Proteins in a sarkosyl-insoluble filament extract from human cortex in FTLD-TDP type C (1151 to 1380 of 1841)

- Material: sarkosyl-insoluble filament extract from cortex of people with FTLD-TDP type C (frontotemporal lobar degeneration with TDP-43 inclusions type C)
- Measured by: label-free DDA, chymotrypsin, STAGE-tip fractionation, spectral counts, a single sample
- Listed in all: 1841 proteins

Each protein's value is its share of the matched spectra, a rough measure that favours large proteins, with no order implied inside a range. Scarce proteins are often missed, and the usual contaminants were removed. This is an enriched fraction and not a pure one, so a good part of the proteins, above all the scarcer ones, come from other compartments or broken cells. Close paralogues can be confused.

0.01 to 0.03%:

- ABCF2
- ABHD12
- ACADSB
- ACOX1
- ACSL6
- AIP
- APBB1
- APOD
- ARF6
- ARL1
- ATP2B3
- ATP5MF
- ATP9A
- AUH
- BCAT2
- BRSK2
- C3
- CAD
- CADM3
- CAMKK2
- CASK
- CAT
- CD81
- CDC40
- CERS6
- CMTR1
- CNTNAP1
- COPS3
- COPS5
- CPEB2
- CSNK1A1
- CYC1
- CYFIP1
- CYRIA
- DCAF11
- DCLK2
- DDX3X
- DDX6
- DEGS1
- DHX16
- DLGAP2
- DMXL1
- DNAJB1
- DNM1L
- DTNA
- DUSP26
- EHHADH
- EIF4A3
- EIPR1
- ELAVL4
- EPHB6
- ESYT2
- EZR
- FDPS
- FERMT2
- FHL1
- FUNDC2
- GABBR2
- GABRA1
- GAK
- GCAT
- GFM2
- GLRX3
- GMFB
- GNPDA1
- GPX4
- GRIN1
- GRSF1
- GYG2
- HDAC11
- HECW2
- HSD17B11
- HSPA4L
- IDE
- ILVBL
- INF2
- ISOC2
- ITCH
- ITPR1
- IVD
- LPCAT1
- LRRC47
- LUC7L
- MADD
- MAP1B
- MAP1LC3B2
- MAP4K2
- MAP4K4
- MAPT
- MFSD3
- MGST1
- MRE11
- MROH1
- MRPS24
- MTMR9
- MTRES1
- NANS
- NARS2
- NDUFB4
- NDUFS5
- NF1
- NHERF2
- NME2
- NQO1
- NUDT4
- NXF1
- OPCML
- PA2G4
- PAPSS1
- PAPSS2
- PARK7
- PCIF1
- PCYT1B
- PDCD6IP
- PHACTR1
- PIK3R1
- PLAAT3
- PLCL1
- PLRG1
- PMPCA
- PMVK
- POLDIP2
- PORCN
- PPHLN1
- PPIB
- PPIF
- PPM1K
- PPP3CA
- PPP6C
- PRKN
- PRPF4
- PRUNE2
- PSD
- PTGR1
- PTPRN2
- PTPRT
- PTPRZ1
- PXMP4
- RAB1B
- RAB24
- RAB33A
- RAD50
- RALA
- RASA2
- RASIP1
- RBM4B
- RBM6
- RCC1L
- RDH14
- RDX
- RGS7
- RPL17
- RPL27A
- RPS14
- RPS7
- RPS9
- RPTOR
- RTCA
- SBDS
- SCAF4
- SCD
- SEPTIN2
- SFXN5
- SLC13A5
- SLC25A14
- SLC27A4
- SLC44A1
- SLC4A10
- SNX27
- SOD1
- SQSTM1
- SSB
- SSBP1
- STAT3
- STAT5B
- STOM
- SUPT5H
- SUPV3L1
- TBCK
- TGFBRAP1
- TJP1
- TJP2
- TMEM14A
- TMEM35A
- TP53RK
- TRAPPC4
- TRIM2
- TST
- TXNRD1
- UBA6
- VAT1
- VPS29
- VPS45
- VPS51
- VXN
- ZC3H7A
- ZC3HAV1
- ZFYVE1
- ZFYVE21

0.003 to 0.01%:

- AQP1
- ARHGAP21
- ASPA
- CAV2
- CTDNEP1
- DIRAS1
- EIF3B
- FAHD2B
- GAD2
- GLIPR2
- GPD1
- GSTP1
- HARS2
- IK
- KIFAP3
- LMBRD2
- MTMR10
- MTMR6
- NAT8L
- NISCH
- PSMA5
- PTBP3
- PTP4A1
- RBP1
- REEP3
- RPS5
- SLC15A2
- SSR4
- STX1A
- TP53BP1
- TRA2B